== Arabidopsis thaliana DExH-box ATP-dependent RNA helicase DExH1 (At2g35920) ==

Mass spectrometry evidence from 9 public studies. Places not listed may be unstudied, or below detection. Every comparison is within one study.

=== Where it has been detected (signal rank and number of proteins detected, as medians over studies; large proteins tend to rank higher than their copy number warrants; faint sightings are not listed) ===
- root	no. 2800 of 7600 (3 studies, 2400 to 5600)
- whole plant	no. 3300 of 7700 (2 studies, 1400 to 5200)
- seed	no. 3300 of 7800 (1 study)
- shoot	no. 3100 of 6100 (2 studies, 2200 to 3900)
- cell suspension culture	no. 3200 of 4800 (1 study)

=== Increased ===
- carbon starvation vs control with carbon, in atg5 knockout, in Arabidopsis thaliana plants: 1.7x (n=4)

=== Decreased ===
- imbibed (48 h) vs after-ripened seeds, monosomal fraction, in seeds of Arabidopsis thaliana accession Cvi-0: 2.4x (n=3)

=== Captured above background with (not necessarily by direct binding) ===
- AtGRP7 RNA-bait pull-down vs empty beads, in pull-downs with beads from nucleoplasmic protein extract of Arabidopsis thaliana: 3.5x (n=4)